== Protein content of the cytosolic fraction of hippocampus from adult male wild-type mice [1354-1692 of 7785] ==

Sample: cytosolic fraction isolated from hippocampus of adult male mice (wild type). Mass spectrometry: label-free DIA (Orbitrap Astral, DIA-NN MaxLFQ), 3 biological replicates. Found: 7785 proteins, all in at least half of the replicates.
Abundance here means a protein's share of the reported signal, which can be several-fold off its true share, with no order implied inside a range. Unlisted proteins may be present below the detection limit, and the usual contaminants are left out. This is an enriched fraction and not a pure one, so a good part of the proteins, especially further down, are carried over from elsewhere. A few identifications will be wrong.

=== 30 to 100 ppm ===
Aacs (Acetoacetyl-CoA synthetase): annotated in: cytoplasm and cytosol; Aar2 (Protein AAR2 homolog); Abhd10 (Palmitoyl-protein thioesterase ABHD10, mitochondrial): annotated in: mitochondrion; Abhd4 ((Lyso)-N-acylphosphatidylethanolamine lipase); Acaa2 (3-ketoacyl-CoA thiolase, mitochondrial): annotated in: mitochondrion; Ace (Angiotensin-converting enzyme): annotated in: cell membrane and cytoplasm; Acsbg1 (Long-chain-fatty-acid--CoA ligase ACSBG1): annotated in: cytoplasm and cytoplasmic vesicle; Acsl6 (Long-chain-fatty-acid--CoA ligase 6): annotated in: mitochondrion and peroxisome; Actr10 (Actin-related protein 10): annotated in: cytoplasm and cytoskeleton; Acyp2 (Acylphosphatase-2); Adissp (Adipose-secreted signaling protein): annotated in: secreted; Adprh (ADP-ribosylhydrolase ARH1); Adrm1 (Proteasomal ubiquitin receptor ADRM1): annotated in: cytoplasm and nucleus; Agap1 (Arf-GAP with GTPase, ANK repeat and PH domain-containing protein 1): annotated in: cytoplasm; Agl; Aimp2 (Aminoacyl tRNA synthase complex-interacting multifunctional protein 2): annotated in: cytoplasm and cytosol; Ak4 (Adenylate kinase 4, mitochondrial): annotated in: mitochondrion; Akr1e2 (1,5-anhydro-D-fructose reductase): annotated in: cytoplasm; Ampd2 (AMP deaminase 2); Anks1b (Ankyrin repeat and sterile alpha motif domain-containing protein 1B): annotated in: cytoplasm and nucleus; Anp32b (Acidic leucine-rich nuclear phosphoprotein 32 family member B): annotated in: nucleus; Anp32e (Acidic leucine-rich nuclear phosphoprotein 32 family member E): annotated in: cytoplasm and nucleus; Anxa11 (Annexin A11): annotated in: cytoplasm and melanosome; Anxa3 (Annexin A3); Ap3s1 (AP-3 complex subunit sigma-1): annotated in: Golgi and cytoplasmic vesicle membrane; Apeh (Acylamino-acid-releasing enzyme): annotated in: cytoplasm; Aprt (Adenine phosphoribosyltransferase): annotated in: cytoplasm; Arcn1 (Coatomer subunit delta): annotated in: cytoplasm and Golgi; Arfgef2 (Brefeldin A-inhibited guanine nucleotide-exchange protein 2): annotated in: cytoplasm and membrane; Arfip2 (Arfaptin-2): annotated in: Golgi.
Arhgef11; Arhgef7 (Rho guanine nucleotide exchange factor 7): annotated in: cell junction and focal adhesion; Arl6ip5 (PRA1 family protein 3): annotated in: endoplasmic reticulum and cell membrane; Arl8b (ADP-ribosylation factor-like protein 8B): annotated in: late endosome membrane and lysosome; Armh3 (Armadillo-like helical domain-containing protein 3): annotated in: Golgi and cytoplasm; Ate1 (Arginyl-tRNA--protein transferase 1): annotated in: nucleus and cytoplasm; Atg3 (Ubiquitin-like-conjugating enzyme ATG3): annotated in: cytoplasm; Atg7 (Ubiquitin-like modifier-activating enzyme ATG7): annotated in: cytoplasm and preautophagosomal structure; Atp6ap2 (Renin receptor): annotated in: endoplasmic reticulum and lysosome; Babam1 (BRISC and BRCA1-A complex member 1): annotated in: cytoplasm and nucleus; Baiap2 (BAR/IMD domain-containing adapter protein 2): annotated in: cytoplasm and membrane; Basp1 (Brain acid soluble protein 1): annotated in: cell membrane and cell projection; Braf (Serine/threonine-protein kinase B-raf): annotated in: nucleus and cytoplasm; Brk1 (Protein BRICK1): annotated in: cytoplasm and cytoskeleton; Brox (BRO1 domain-containing protein BROX): annotated in: nucleus; Bub3 (Mitotic checkpoint protein BUB3): annotated in: nucleus and chromosome; Bzw1 (eIF5-mimic protein 2); C1qa (Complement C1q subcomponent subunit A): annotated in: secreted and cell surface; C1qbp (Complement component 1 Q subcomponent-binding protein, mitochondrial): annotated in: mitochondrion and nucleus; C1qc (Complement C1q subcomponent subunit C): annotated in: secreted and cell surface; Cacng8 (Voltage-dependent calcium channel gamma-8 subunit): annotated in: cell membrane and postsynaptic density membrane; Camkk2 (Calcium/calmodulin-dependent protein kinase kinase 2): annotated in: nucleus and cytoplasm; Capza1 (F-actin-capping protein subunit alpha-1): annotated in: cytoplasm and cytoskeleton; Cars1 (Cysteine--tRNA ligase, cytoplasmic): annotated in: cytoplasm; Cbl (E3 ubiquitin-protein ligase CBL): annotated in: cytoplasm and cell membrane; Cbx3 (Chromobox protein homolog 3): annotated in: nucleus; Ccsap (Centriole, cilia and spindle-associated protein): annotated in: cytoplasm and cytoskeleton; Cd200 (OX-2 membrane glycoprotein): annotated in: cell membrane; Cd81 (CD81 antigen): annotated in: cell membrane and basolateral cell membrane; Cdc42bpa (Serine/threonine-protein kinase MRCK alpha): annotated in: cytoplasm and cell projection.
Celf2 (CUGBP Elav-like family member 2): annotated in: nucleus and cytoplasm; Cend1 (Cell cycle exit and neuronal differentiation protein 1): annotated in: membrane; Clasp1 (CLIP-associating protein 1): annotated in: cytoplasm and cytoskeleton; Clic4 (Chloride intracellular channel protein 4): annotated in: cytoplasm and cytoskeleton; Clip1 (CAP-Gly domain-containing linker protein 1): annotated in: cytoplasm and cytoskeleton; Clpp (ATP-dependent Clp protease proteolytic subunit, mitochondrial): annotated in: mitochondrion; Clu (Clusterin): annotated in: secreted and nucleus; Clvs1 (Clavesin-1): annotated in: Golgi and early endosome membrane; Cnksr2 (Connector enhancer of kinase suppressor of ras 2): annotated in: cytoplasm and membrane; Cnn3 (Calponin-3); Cnpy2 (Protein canopy homolog 2): annotated in: endoplasmic reticulum; Coasy (Bifunctional coenzyme A synthase): annotated in: cytoplasm and mitochondrion; Copz1 (Coatomer subunit zeta-1): annotated in: cytoplasm and Golgi; Cpne1 (Copine-1): annotated in: nucleus and cytoplasm; Cpne7 (Copine-7): annotated in: cytoplasm and nucleus; Crkl (Crk-like protein); Crocc (Rootletin): annotated in: cytoplasm and cytoskeleton; Cryz (Quinone oxidoreductase): annotated in: cytoplasm; Csnk2a2 (Casein kinase II subunit alpha'): annotated in: nucleus and cytoplasm; Ctnnd2 (Catenin delta-2): annotated in: nucleus and cell junction; Ctps1 (CTP synthase 1): annotated in: cytoplasm and cytosol; Cutc (Copper homeostasis protein cutC homolog): annotated in: cytoplasm and nucleus; Cyth3 (Cytohesin-3): annotated in: cytoplasm and cytosol; Czib (CXXC motif containing zinc binding protein); Dag1 (Dystroglycan 1): annotated in: secreted and extracellular space; Dctn4 (Dynactin subunit 4): annotated in: cytoplasm and cytoskeleton; Ddx42 (ATP-dependent RNA helicase DDX42): annotated in: cytoplasm and nucleus; Denr (Density-regulated protein): annotated in: cytoplasm; Dgkb (Diacylglycerol kinase beta): annotated in: postsynaptic cell membrane and cell membrane; Dgkz (Diacylglycerol kinase zeta): annotated in: nucleus and cytoplasm.
Dhx9 (ATP-dependent RNA helicase A): annotated in: nucleus and nucleoplasm; Dip2c; Diras1 (GTP-binding protein Di-Ras1): annotated in: cell membrane; Dlg1 (Disks large homolog 1): annotated in: cell membrane and basolateral cell membrane; Dpp3 (Dipeptidyl peptidase 3): annotated in: cytoplasm and cytosol; Dst (Dystonin): annotated in: cytoplasm and cytoskeleton; Dync1i2 (Cytoplasmic dynein 1 intermediate chain 2): annotated in: cytoplasm and cytoskeleton; Dync1li2 (Cytoplasmic dynein 1 light intermediate chain 2): annotated in: cytoplasm and cytoskeleton; Dynlrb1 (Dynein light chain roadblock-type 1): annotated in: cytoplasm and cytoskeleton; Eef1akmt1 (EEF1A lysine methyltransferase 1): annotated in: cytoplasm; Eif1ax (Eukaryotic translation initiation factor 1A, X-chromosomal): annotated in: cytoplasm; Eif2a (Eukaryotic translation initiation factor 2A); Eif2b5 (Translation initiation factor eIF2B subunit epsilon): annotated in: cytoplasm and cytosol; Eif2s2 (Eukaryotic translation initiation factor 2 subunit 2): annotated in: cytoplasm and cytosol; Eif3d (Eukaryotic translation initiation factor 3 subunit D): annotated in: cytoplasm; Eif3j1 (Eukaryotic translation initiation factor 3 subunit J-A): annotated in: cytoplasm; Eif4e2 (Eukaryotic translation initiation factor 4E type 2): annotated in: cytoplasm and p-body; Eipr1 (EARP and GARP complex-interacting protein 1): annotated in: Golgi; Elavl3 (ELAV-like protein 3); Elp2 (Elongator complex protein 2): annotated in: cytoplasm and nucleus; Enpp6 (Glycerophosphocholine cholinephosphodiesterase ENPP6): annotated in: cell membrane; Ephx2 (Bifunctional epoxide hydrolase 2): annotated in: cytoplasm and peroxisome; Eps15l1 (Epidermal growth factor receptor substrate 15-like 1): annotated in: cell membrane and nucleus; Etf1 (Eukaryotic peptide chain release factor subunit 1): annotated in: cytoplasm; Exoc4 (Exocyst complex component 4): annotated in: midbody and midbody ring; Faah (Fatty-acid amide hydrolase 1): annotated in: endoplasmic reticulum and Golgi; Faf1 (FAS-associated factor 1): annotated in: nucleus; Fam169a (Soluble lamin-associated protein of 75 kDa): annotated in: nucleus; Fam98b (Protein FAM98B): annotated in: nucleus and cytoplasm; Fcho2 (F-BAR domain only protein 2): annotated in: membrane and clathrin-coated pit.
Fgf12 (Fibroblast growth factor 12): annotated in: nucleus; Fis1 (Mitochondrial fission 1 protein): annotated in: mitochondrion and peroxisome; Fkbp2 (Peptidyl-prolyl cis-trans isomerase FKBP2): annotated in: endoplasmic reticulum; Flna (Filamin-A): annotated in: cytoplasm and cell cortex; Fmnl1 (Formin-like protein 1): annotated in: cytoplasm and cell membrane; Fn3k (Fructosamine-3-kinase); Fuom (Fucose mutarotase); Fxr1 (RNA-binding protein FXR1): annotated in: cytoplasm and cytoplasmic ribonucleoprotein granule; Fxyd1 (Phospholemman): annotated in: cell membrane and sarcolemma; G6pdx (Glucose-6-phosphate 1-dehydrogenase X): annotated in: cytoplasm and cytosol; Gbf1 (Golgi-specific brefeldin A-resistance guanine nucleotide exchange factor 1): annotated in: Golgi and endoplasmic reticulum; Gclc (Glutamate--cysteine ligase catalytic subunit); Gdpgp1 (GDP-D-glucose phosphorylase 1): annotated in: cytoplasm; Gga3 (ADP-ribosylation factor-binding protein GGA3): annotated in: Golgi and endosome membrane; Gigyf2 (GRB10-interacting GYF protein 2); Gng12 (Guanine nucleotide-binding protein G(I)/G(S)/G(O) subunit gamma-12): annotated in: cell membrane; Gnpda1 (Glucosamine-6-phosphate deaminase 1): annotated in: cytoplasm; Gnpda2 (Glucosamine-6-phosphate deaminase 2): annotated in: cytoplasm; Gprin1 (G protein-regulated inducer of neurite outgrowth 1): annotated in: cell membrane and cell projection; Gss (Glutathione synthetase); Hebp1 (Heme-binding protein 1): annotated in: cytoplasm; Hectd1 (E3 ubiquitin-protein ligase HECTD1); Hibch (3-hydroxyisobutyryl-CoA hydrolase, mitochondrial): annotated in: mitochondrion; Hikeshi (Protein Hikeshi): annotated in: cytoplasm and cytosol; Hmgcs1 (Hydroxymethylglutaryl-CoA synthase, cytoplasmic): annotated in: cytoplasm; Hnmt (Histamine N-methyltransferase): annotated in: cytoplasm; Hnrnpul1 (Heterogeneous nuclear ribonucleoprotein U-like protein 1): annotated in: nucleus; Hook3 (Protein Hook homolog 3): annotated in: cytoplasm and cytoskeleton; Hras (GTPase HRas): annotated in: cell membrane and Golgi; Hspa1l (Heat shock 70 kDa protein 1-like).
Hspe1 (10 kDa heat shock protein, mitochondrial): annotated in: mitochondrion; Irgq (Immunity-related GTPase family Q protein): annotated in: lysosome and cytoplasmic vesicle; Ivd (Isovaleryl-CoA dehydrogenase, mitochondrial): annotated in: mitochondrion; Kctd4 (BTB/POZ domain-containing protein KCTD4); Khdrbs3 (KH domain-containing, RNA-binding, signal transduction-associated protein 3): annotated in: nucleus; Kif5b (Kinesin-1 heavy chain): annotated in: cytoplasm and cytoskeleton; Kit (Mast/stem cell growth factor receptor Kit): annotated in: cell membrane and cytoplasm; Klhl3 (Kelch-like protein 3): annotated in: cytoplasm and cytosol; Kpna3 (Importin subunit alpha-4): annotated in: cytoplasm and nucleus; Kpna4 (Importin subunit alpha-3): annotated in: cytoplasm and nucleus; Kpna6 (Importin subunit alpha-7): annotated in: cytoplasm; Lgals1 (Galectin-1): annotated in: secreted and extracellular space; Lgi1 (Leucine-rich glioma-inactivated protein 1): annotated in: secreted and synapse; Lin7a (Protein lin-7 homolog A): annotated in: cell membrane and basolateral cell membrane; Lin7b (Protein lin-7 homolog B): annotated in: cell membrane and basolateral cell membrane; Lipe (Hormone-sensitive lipase): annotated in: cell membrane and membrane; Lmtk2 (Serine/threonine-protein kinase LMTK2): annotated in: membrane; Lrrc47 (Leucine-rich repeat-containing protein 47); M6pr (Cation-dependent mannose-6-phosphate receptor): annotated in: lysosome; Macrod2 (ADP-ribose glycohydrolase MACROD2): annotated in: nucleus; Map2k2 (Dual specificity mitogen-activated protein kinase kinase 2): annotated in: cytoplasm and membrane; Map6d1 (MAP6 domain-containing protein 1): annotated in: Golgi and cytoplasm; Mcts1 (Malignant T-cell-amplified sequence 1): annotated in: cytoplasm; Mdp1 (Magnesium-dependent phosphatase 1); Me3 (NADP-dependent malic enzyme, mitochondrial): annotated in: mitochondrion; Metap1 (Methionine aminopeptidase 1): annotated in: cytoplasm; Mob4 (MOB-like protein phocein): annotated in: cytoplasm and perinuclear region; Mog (Myelin-oligodendrocyte glycoprotein): annotated in: membrane; Mpp2 (MAGUK p55 subfamily member 2): annotated in: cell projection and dendrite; Mpp3 (MAGUK p55 subfamily member 3): annotated in: apical cell membrane and cell membrane.
Mri1 (Methylthioribose-1-phosphate isomerase): annotated in: cytoplasm and nucleus; Mtmr1 (Phosphatidylinositol-3-phosphate phosphatase MTMR1): annotated in: cell membrane and cytoplasm; Mtmr12 (Myotubularin-related protein 12): annotated in: cytoplasm and sarcoplasmic reticulum; Mvp (Major vault protein): annotated in: cytoplasm and nucleus; Myl12b (Myosin regulatory light chain 12B); Myo18a (Unconventional myosin-XVIIIa): annotated in: Golgi and cytoplasm; Naa15 (N-alpha-acetyltransferase 15, NatA auxiliary subunit): annotated in: cytoplasm and nucleus; Nans (N-acetylneuraminate-9-phosphate synthase): annotated in: cytoplasm; Ndufa4 (Cytochrome c oxidase subunit NDUFA4): annotated in: mitochondrion; Nedd4 (E3 ubiquitin-protein ligase NEDD4): annotated in: cytoplasm and nucleus; Nedd4l (E3 ubiquitin-protein ligase NEDD4-like): annotated in: cytoplasm and Golgi; Nedd8 (Ubiquitin-like protein NEDD8): annotated in: nucleus; Nefh (Neurofilament heavy polypeptide): annotated in: cytoplasm and cytoskeleton; Nif3l1 (NIF3-like protein 1): annotated in: cytoplasm and nucleus; Nop56 (Nucleolar protein 56): annotated in: nucleus and nucleolus; Nploc4 (Nuclear protein localization protein 4 homolog): annotated in: cytoplasm and cytosol; Nptxr (Neuronal pentraxin receptor): annotated in: membrane; Nqo2 (Ribosyldihydronicotinamide dehydrogenase [quinone]): annotated in: cytoplasm; Nrxn2; Nudt10/Nudt11 (Diphosphoinositol polyphosphate phosphohydrolase 3-alpha): annotated in: cytoplasm; Osbpl6 (Oxysterol-binding protein-related protein 6): annotated in: nucleus and cytoplasm; Otulin (Ubiquitin thioesterase otulin): annotated in: cytoplasm; Pacsin2 (Protein kinase C and casein kinase substrate in neurons protein 2): annotated in: cytoplasm and cytoskeleton; Pak3 (Serine/threonine-protein kinase PAK 3): annotated in: cytoplasm; Pakap (PALM2-AKAP2 fusion protein): annotated in: apical cell membrane; Pc (Pyruvate carboxylase, mitochondrial): annotated in: mitochondrion; Pcdh1; Pdcd10 (Programmed cell death protein 10): annotated in: cytoplasm and Golgi; Pdia4 (Protein disulfide-isomerase A4): annotated in: endoplasmic reticulum and melanosome; Pex19 (Peroxisomal biogenesis factor 19): annotated in: cytoplasm and peroxisome.
Pex5l (PEX5-related protein): annotated in: cytoplasm and membrane; Pgbd5 (PiggyBac transposable element-derived protein 5): annotated in: nucleus; Pgm3 (Phosphoacetylglucosamine mutase); Picalm (Phosphatidylinositol-binding clathrin assembly protein): annotated in: cell membrane and membrane; Pithd1 (PITH domain-containing protein 1): annotated in: cytoplasm; Pitpnc1 (Cytoplasmic phosphatidylinositol transfer protein 1): annotated in: cytoplasm and nucleus; Plcg1 (1-phosphatidylinositol 4,5-bisphosphate phosphodiesterase gamma-1): annotated in: cell projection and lamellipodium; Plch2 (1-phosphatidylinositol 4,5-bisphosphate phosphodiesterase eta-2): annotated in: cytoplasm and cell membrane; Plcl2 (Inactive phospholipase C-like protein 2): annotated in: cytoplasm; Pld3 (5'-3' exonuclease PLD3): annotated in: endoplasmic reticulum and lysosome; Plpp3 (Phospholipid phosphatase 3): annotated in: cell membrane and basolateral cell membrane; Plxna1 (Plexin-A1): annotated in: cell membrane; Pnpo (Pyridoxine-5'-phosphate oxidase); Ppp2r2d (Serine/threonine-protein phosphatase 2A 55 kDa regulatory subunit B delta isoform): annotated in: cytoplasm; Ppp2r5c (Serine/threonine-protein phosphatase 2A 56 kDa regulatory subunit gamma isoform): annotated in: nucleus and chromosome; Ppp6c (Serine/threonine-protein phosphatase 6 catalytic subunit): annotated in: mitochondrion and cytoplasm; Ppp6r1 (Serine/threonine-protein phosphatase 6 regulatory subunit 1): annotated in: cytoplasm; Ppp6r2 (Serine/threonine-protein phosphatase 6 regulatory subunit 2): annotated in: cytoplasm; Ppp6r3 (Serine/threonine-protein phosphatase 6 regulatory subunit 3): annotated in: cytoplasm and nucleus; Prdx4 (Peroxiredoxin-4): annotated in: cytoplasm and endoplasmic reticulum; Prkcsh (Glucosidase 2 subunit beta): annotated in: endoplasmic reticulum; Prxl2b (Prostamide/prostaglandin F synthase): annotated in: cytoplasm and cytosol; Psd (PH and SEC7 domain-containing protein 1): annotated in: cell membrane and cell projection; Pten (Phosphatidylinositol 3,4,5-trisphosphate 3-phosphatase and dual-specificity protein phosphatase PTEN): annotated in: cytoplasm and nucleus; Ptprd (Receptor-type tyrosine-protein phosphatase delta): annotated in: membrane; Ptprn2 (Receptor-type tyrosine-protein phosphatase N2): annotated in: cytoplasmic vesicle and secretory vesicle membrane; Pwp1 (Periodic tryptophan protein 1 homolog): annotated in: nucleus and nucleolus; Pycr3 (Pyrroline-5-carboxylate reductase 3): annotated in: cytoplasm; Rab18 (Ras-related protein Rab-18): annotated in: endoplasmic reticulum and Golgi; Rab39b (Ras-related protein Rab-39B): annotated in: cell membrane and cytoplasmic vesicle membrane.
Rab3gap1 (Rab3 GTPase-activating protein catalytic subunit): annotated in: cytoplasm and endoplasmic reticulum; Rabgap1 (Rab GTPase-activating protein 1): annotated in: cytoplasm and cytosol; Rabggtb (Geranylgeranyl transferase type-2 subunit beta); Rabl6 (Rab-like protein 6): annotated in: nucleus and cytoplasm; Ralgapb (Ral GTPase-activating protein subunit beta); Ranbp3 (Ran-binding protein 3): annotated in: cytoplasm and nucleus; Rangap1 (Ran GTPase-activating protein 1): annotated in: cytoplasm and nucleus; Rap1gap2 (Rap1 GTPase-activating protein 2): annotated in: cytoplasm; Rasgrf2 (Ras-specific guanine nucleotide-releasing factor 2): annotated in: cytoplasm and cell membrane; Rbbp7 (Histone-binding protein RBBP7): annotated in: nucleus; Rbp1 (Retinol-binding protein 1): annotated in: cytoplasm and lipid droplet; Rbx1 (E3 ubiquitin-protein ligase RBX1): annotated in: cytoplasm and nucleus; Rdx (Radixin): annotated in: cell membrane and cytoplasm; Reep2 (Receptor expression-enhancing protein 2): annotated in: membrane; Rell2 (RELT-like protein 2): annotated in: cell membrane; Rgs14 (Regulator of G-protein signaling 14): annotated in: nucleus and pml body; Rgs6 (Regulator of G-protein signaling 6): annotated in: cytoplasm and cytosol; RO60 (RNA-binding protein Ro60): annotated in: cytoplasm; Rps6ka5 (Ribosomal protein S6 kinase alpha-5): annotated in: nucleus; Rragc (Ras-related GTP-binding protein C): annotated in: cytoplasm and nucleus; Ruvbl1 (RuvB-like 1): annotated in: nucleus and nucleoplasm; Ruvbl2 (RuvB-like 2): annotated in: nucleus and nucleoplasm; Sbf1 (Myotubularin-related protein 5): annotated in: cytoplasm and perinuclear region; Scamp3 (Secretory carrier-associated membrane protein 3): annotated in: membrane; Scyl2 (SCY1-like protein 2): annotated in: cytoplasmic vesicle and clathrin-coated vesicle; Sdcbp (Syntenin-1): annotated in: cell junction and focal adhesion; Sec22b (Vesicle-trafficking protein SEC22b): annotated in: endoplasmic reticulum and Golgi; Sec24b; Septin9 (Septin-9): annotated in: cytoplasm and cytoskeleton; Serpina1a (Alpha-1-antitrypsin 1-1): annotated in: secreted.
Serpinb1a (Leukocyte elastase inhibitor A): annotated in: secreted and cytoplasm; Serpinf1 (Pigment epithelium-derived factor): annotated in: secreted and melanosome; Sf3b6 (Splicing factor 3B subunit 6): annotated in: nucleus; Sgtb (Small glutamine-rich tetratricopeptide repeat-containing protein beta); Sh3gl1 (Endophilin-A2): annotated in: cytoplasm and early endosome membrane; Shroom2 (Protein Shroom2): annotated in: apical cell membrane and cell junction; Sirt3 (NAD-dependent protein deacetylase sirtuin-3): annotated in: mitochondrion and cytoplasm; Slc4a10 (Sodium-driven chloride bicarbonate exchanger): annotated in: basolateral cell membrane and apical cell membrane; Slc6a7 (Sodium-dependent proline transporter): annotated in: synaptic cell membrane; Slc7a14 (Solute carrier family 7 member 14): annotated in: lysosome; Snrpb (Small nuclear ribonucleoprotein-associated protein B): annotated in: cytoplasm and cytosol; Snx2 (Sorting nexin-2): annotated in: early endosome membrane and cell projection; Snx3 (Sorting nexin-3): annotated in: early endosome and cytoplasmic vesicle; Sorcs2 (VPS10 domain-containing receptor SorCS2): annotated in: cell membrane and cell projection; Sord (Sorbitol dehydrogenase): annotated in: mitochondrion and cell projection; Spag9 (C-Jun-amino-terminal kinase-interacting protein 4): annotated in: cytoplasm and perinuclear region; Sparcl1 (SPARC-like protein 1): annotated in: secreted and extracellular space; Srgap2 (SLIT-ROBO Rho GTPase-activating protein 2): annotated in: cell membrane and cell projection; Srpk2 (SRSF protein kinase 2): annotated in: cytoplasm and nucleus; Srsf5 (Serine/arginine-rich splicing factor 5): annotated in: nucleus; Stk32c (Serine/threonine-protein kinase 32C); Strn3 (Striatin-3): annotated in: cytoplasm and membrane; Supt16h (FACT complex subunit SPT16): annotated in: nucleus and chromosome; Synpo (Synaptopodin): annotated in: cytoplasm and cytoskeleton; Tardbp (TAR DNA-binding protein 43): annotated in: nucleus and cytoplasm; Tbcd (Tubulin-specific chaperone D): annotated in: cell junction and tight junction; Tceal5 (Transcription elongation factor A protein-like 5): annotated in: nucleus; Tecr (Very-long-chain enoyl-CoA reductase): annotated in: endoplasmic reticulum; Thumpd1 (THUMP domain-containing protein 1); Tmem30a (Cell cycle control protein 50A): annotated in: membrane and cell membrane.
Tmod1 (Tropomodulin-1): annotated in: cytoplasm and cytoskeleton; Tmx4 (Thioredoxin-related transmembrane protein 4): annotated in: nucleus and endoplasmic reticulum; Tnfaip8l3 (Tumor necrosis factor alpha-induced protein 8-like protein 3): annotated in: cytoplasm and cell membrane; Tnik (Traf2 and NCK-interacting protein kinase): annotated in: nucleus and cytoplasm; Tpd52l2 (Tumor protein D54); Tpm4 (Tropomyosin alpha-4 chain): annotated in: cytoplasm and cytoskeleton; Tra2b (Transformer-2 protein homolog beta): annotated in: nucleus; Trim3 (Tripartite motif-containing protein 3): annotated in: cytoplasm and early endosome; Trim32 (E3 ubiquitin-protein ligase TRIM32): annotated in: cytoplasm; Trio (Triple functional domain protein): annotated in: cytoplasm and cell projection; Trmt6 (tRNA (adenine(58)-N(1))-methyltransferase non-catalytic subunit TRM6): annotated in: nucleus; Tst (Thiosulfate sulfurtransferase): annotated in: mitochondrion; Ttyh1 (Protein tweety homolog 1): annotated in: cell membrane; Txndc17 (Thioredoxin domain-containing protein 17): annotated in: cytoplasm; U2af2 (Splicing factor U2AF 65 kDa subunit): annotated in: nucleus; Ubap2l (Ubiquitin-associated protein 2-like): annotated in: nucleus and chromosome; Ube4b (Ubiquitin conjugation factor E4 B): annotated in: cytoplasm and nucleus; Ubr5 (E3 ubiquitin-protein ligase UBR5): annotated in: nucleus and cytoplasm; Uchl5 (Ubiquitin carboxyl-terminal hydrolase isozyme L5): annotated in: cytoplasm and nucleus; Unc5c (Netrin receptor UNC5C): annotated in: cell membrane and cell surface; Uqcrq (Cytochrome b-c1 complex subunit 8): annotated in: mitochondrion; Urod (Uroporphyrinogen decarboxylase): annotated in: cytoplasm and cytosol; Vps11 (Vacuolar protein sorting-associated protein 11 homolog): annotated in: late endosome membrane and lysosome; Vps18 (Vacuolar protein sorting-associated protein 18 homolog): annotated in: late endosome membrane and lysosome; Vps25 (Vacuolar protein-sorting-associated protein 25): annotated in: cytoplasm and endosome membrane; Vps26a (Vacuolar protein sorting-associated protein 26A): annotated in: cytoplasm and endosome membrane; Vps45 (Vacuolar protein sorting-associated protein 45): annotated in: Golgi and endosome membrane; Vps53 (Vacuolar protein sorting-associated protein 53 homolog): annotated in: Golgi and endosome membrane; Wdr13 (WD repeat-containing protein 13): annotated in: nucleus; Wdr47 (WD repeat-containing protein 47): annotated in: cytoplasm and cytoskeleton.
Wdr54 (WD repeat-containing protein 54): annotated in: vesicle and cytoplasm; Wdr82 (WD repeat-containing protein 82): annotated in: nucleus and chromosome; Wfs1 (Wolframin): annotated in: endoplasmic reticulum and cytoplasmic vesicle; Wipi2 (WD repeat domain phosphoinositide-interacting protein 2): annotated in: preautophagosomal structure membrane; Xpot (Exportin-T): annotated in: nucleus and cytoplasm; Xrn2 (5'-3' exoribonuclease 2): annotated in: nucleus and nucleolus; Yeats2 (YEATS domain-containing protein 2): annotated in: nucleus; Zc2hc1a (Zinc finger C2HC domain-containing protein 1A); Zzef1 (Zinc finger ZZ-type and EF-hand domain-containing protein 1).